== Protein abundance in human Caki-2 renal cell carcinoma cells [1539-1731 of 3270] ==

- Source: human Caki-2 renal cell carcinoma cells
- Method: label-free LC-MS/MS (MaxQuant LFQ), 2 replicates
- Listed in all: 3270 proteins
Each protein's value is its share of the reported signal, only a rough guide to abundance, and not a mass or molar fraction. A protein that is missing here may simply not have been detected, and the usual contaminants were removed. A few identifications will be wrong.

- PLAA [Q9Y263] | 41 ppm
- WDR5 [P61964] | 40 ppm
- ERGIC1 [Q969X5] | 40 ppm
- PPIH [O43447] | 40 ppm
- HBS1L [Q9Y450] | 40 ppm
- GATAD2A [Q86YP4] | 40 ppm
- XRCC1 [P18887] | 40 ppm
- MRPS22 [P82650] | 40 ppm
- NDUFB9 [Q9Y6M9] | 40 ppm
- BTF3L4 [Q96K17] | 40 ppm
- IK [Q13123] | 40 ppm
- ATP6V1C1 [P21283] | 40 ppm
- RBX1 [P62877] | 40 ppm
- TMEM43 [Q9BTV4] | 40 ppm
- USP9X/USP9Y [Q93008] | 40 ppm
- HIBADH [P31937] | 40 ppm
- CKS1B [P61024] | 39 ppm
- NLE1 [Q9NVX2] | 39 ppm
- YKT6 [O15498] | 39 ppm
- TAX1BP3 [O14907] | 39 ppm
- SLK [Q9H2G2] | 39 ppm
- ARPC1A [Q92747] | 39 ppm
- AHNAK2 [Q8IVF2] | 39 ppm
- CSNK2A2 [P19784] | 39 ppm
- SON [P18583] | 39 ppm
- NDUFS3 [O75489] | 39 ppm
- FAM114A1 [Q8IWE2] | 39 ppm
- RALA [P11233] | 39 ppm
- ADGRE5 [P48960] | 39 ppm
- TPX2 [Q9ULW0] | 39 ppm
- UCK2/UCK1 [Q9BZX2] | 39 ppm
- HMGB3 [O15347] | 39 ppm
- AP1M1 [Q9BXS5] | 39 ppm
- ACSL4 [O60488] | 38 ppm
- GRWD1 [Q9BQ67] | 38 ppm
- MAPRE3 [Q9UPY8] | 38 ppm
- TXN2 [Q99757] | 38 ppm
- RFC2 [P35250] | 38 ppm
- MAPKAPK3 [Q16644] | 38 ppm
- CASP3 [P42574] | 38 ppm
- SDF2L1 [Q9HCN8] | 38 ppm
- ITPR3/ITPR1 [Q14573] | 38 ppm
- SCFD1 [Q8WVM8] | 38 ppm
- CISD1 [Q9NZ45] | 38 ppm
- PTRH2 [Q9Y3E5] | 38 ppm
- PTER [Q96BW5] | 38 ppm
- PFDN4 [Q9NQP4] | 38 ppm
- SH3BGRL [O75368] | 38 ppm
- AP3B1/AP3B2 [O00203] | 38 ppm
- ABHD10 [Q9NUJ1] | 38 ppm
- VPS16 [Q9H269] | 37 ppm, found in 1 of 2
- RIC8A/RIC8B [Q9NPQ8] | 37 ppm
- STUB1 [Q9UNE7] | 37 ppm
- PRKRA [O75569] | 37 ppm
- CDH2/CDH4 [P19022] | 37 ppm
- MCCC2 [Q9HCC0] | 37 ppm
- ATP6V1G1/ATP6V1G2 [O75348] | 37 ppm
- COX6C [P09669] | 37 ppm
- STOM [P27105] | 37 ppm
- UFC1 [Q9Y3C8] | 37 ppm
- CHMP5 [Q9NZZ3] | 37 ppm
- RBPMS [Q93062] | 37 ppm
- NAXE [Q8NCW5] | 37 ppm
- PSIP1 [O75475] | 37 ppm
- CEBPZ [Q03701] | 37 ppm
- BAX [Q07812] | 37 ppm
- DIS3 [Q9Y2L1] | 36 ppm
- BASP1 [P80723] | 36 ppm
- AP3M1/AP3M2 [Q9Y2T2] | 36 ppm
- CORO7/PAM16 [P57737] | 36 ppm
- STAM [Q92783] | 36 ppm
- THUMPD1 [Q9NXG2] | 36 ppm
- LUC7L3 [O95232] | 36 ppm
- IDH3A [P50213] | 36 ppm
- RSU1 [Q15404] | 36 ppm
- UBE2Z [Q9H832] | 36 ppm
- GALE [Q14376] | 36 ppm
- PTP4A2 [Q12974] | 36 ppm
- WDR36 [Q8NI36] | 36 ppm
- HGS [O14964] | 36 ppm
- MAP2K2 [P36507] | 36 ppm
- NAGK [Q9UJ70] | 36 ppm
- ECE1 [P42892] | 36 ppm
- SDHB [P21912] | 36 ppm
- SPCS2 [Q15005] | 36 ppm
- ARMT1 [Q9H993] | 36 ppm
- HP1BP3 [Q5SSJ5] | 36 ppm
- PRKAG1 [P54619] | 36 ppm
- P3H1 [Q32P28] | 35 ppm
- NUP214 [P35658] | 35 ppm
- KIFBP [Q96EK5] | 35 ppm
- NPTN [Q9Y639] | 35 ppm
- TM9SF4 [Q92544] | 35 ppm
- SRPRB [Q9Y5M8] | 35 ppm
- PSMG1 [O95456] | 35 ppm
- SPC24 [Q8NBT2] | 35 ppm
- LXN [Q9BS40] | 35 ppm
- IPO4 [Q8TEX9] | 35 ppm
- CCN2 [P29279] | 35 ppm
- POLR1C [O15160] | 35 ppm
- WBP11 [Q9Y2W2] | 35 ppm
- PMPCB [O75439] | 35 ppm
- GMFB [P60983] | 35 ppm
- GIGYF2 [Q6Y7W6] | 35 ppm
- PRKAR2A [P13861] | 35 ppm
- XPO5 [Q9HAV4] | 35 ppm
- CPPED1 [Q9BRF8] | 35 ppm
- ATP5MG [O75964] | 35 ppm
- CTNNBL1 [Q8WYA6] | 35 ppm
- GALK1 [P51570] | 35 ppm
- NIFK [Q9BYG3] | 35 ppm
- IGFBP7 [Q16270] | 35 ppm
- ATP6V1E1/ATP6V1E2 [P36543] | 35 ppm
- PDXDC1/PDXDC2P [Q6P996] | 35 ppm
- MESD [Q14696] | 35 ppm
- ERLIN2 [O94905] | 34 ppm
- PLRG1 [O43660] | 34 ppm
- LARP4 [Q71RC2] | 34 ppm
- SRRM1 [Q8IYB3] | 34 ppm
- SNW1 [Q13573] | 34 ppm
- PRKAB1 [Q9Y478] | 34 ppm
- PPP6C [O00743] | 34 ppm
- SYNGR2 [O43760] | 34 ppm
- PICALM [Q13492] | 34 ppm
- PPA2 [Q9H2U2] | 34 ppm
- APLP2 [Q06481] | 34 ppm
- EDIL3 [O43854] | 34 ppm
- CARM1 [Q86X55] | 34 ppm
- PPFIBP1 [Q86W92] | 34 ppm
- NDUFA8 [P51970] | 34 ppm
- CD70 [P32970] | 34 ppm
- SMAP [O00193] | 34 ppm
- HSBP1 [O75506] | 34 ppm
- SRPK1 [Q96SB4] | 34 ppm
- ATP6V0A1 [Q93050] | 34 ppm
- INF2 [Q27J81] | 34 ppm
- NTPCR [Q9BSD7] | 34 ppm
- RPRD1B [Q9NQG5] | 34 ppm
- MAP4K4 [O95819] | 34 ppm
- P4HA2 [O15460] | 34 ppm
- PXN [P49023] | 34 ppm
- FTL [P02792] | 33 ppm
- SF3A2 [Q15428] | 33 ppm
- CTSC [P53634] | 33 ppm
- DLG1/DLG2 [Q12959] | 33 ppm
- NTMT1 [Q9BV86] | 33 ppm
- LSM14A [Q8ND56] | 33 ppm
- SEC61A1/SEC61A2 [P61619] | 33 ppm
- TUBG1/TUBG2 [P23258] | 33 ppm
- RAD23A [P54725] | 33 ppm
- CPSF3 [Q9UKF6] | 33 ppm
- SNX5 [Q9Y5X3] | 33 ppm
- RFC4 [P35249] | 33 ppm
- SMAD3/SMAD9 [P84022] | 33 ppm
- DNMT1 [P26358] | 33 ppm
- PYCR1 [P32322] | 33 ppm
- ACY1 [Q03154] | 33 ppm
- FIP1L1 [Q6UN15] | 33 ppm
- ROCK2 [O75116] | 33 ppm
- UGT1A6/UGT1A8/UGT1A10/… [P19224] | 33 ppm
- HNRNPLL [Q8WVV9] | 33 ppm
- WDFY1 [Q8IWB7] | 33 ppm
- MRPL15 [Q9P015] | 33 ppm
- RCN2 [Q14257] | 33 ppm
- GFUS [Q13630] | 33 ppm
- NIF3L1 [Q9GZT8] | 33 ppm
- ARHGAP35 [Q9NRY4] | 32 ppm
- PALM2AKAP2 [Q9Y2D5] | 32 ppm
- SLC35B2 [Q8TB61] | 32 ppm
- PRPSAP2 [O60256] | 32 ppm
- TOR1AIP1 [Q5JTV8] | 32 ppm
- CD63 [P08962] | 32 ppm
- AARSD1 [Q9BTE6] | 32 ppm
- HSPA14 [Q0VDF9] | 32 ppm
- ARFGAP1 [Q8N6T3] | 32 ppm
- YTHDF2 [Q9Y5A9] | 32 ppm
- COL4A1/COL4A5 [P02462] | 32 ppm
- SARS2 [Q9NP81] | 32 ppm
- SMNDC1 [O75940] | 32 ppm
- CD2BP2 [O95400] | 32 ppm
- NUP43 [Q8NFH3] | 32 ppm
- TACO1 [Q9BSH4] | 32 ppm
- PDS5A [Q29RF7] | 32 ppm
- NCAPG [Q9BPX3] | 32 ppm
- LRPAP1 [P30533] | 32 ppm
- NRDC [O43847] | 32 ppm
- PCNP [Q8WW12] | 32 ppm
- MAPK3/MAPK4/MAPK6 [P27361] | 32 ppm
- RHPN2/RHPN2P1 [Q8IUC4] | 32 ppm
- IGF2BP1/STXBP2/CDSN [Q9NZI8] | 32 ppm
- ADPRS [Q9NX46] | 32 ppm
- GOLGA3 [Q08378] | 32 ppm
- CSRP2 [Q16527] | 32 ppm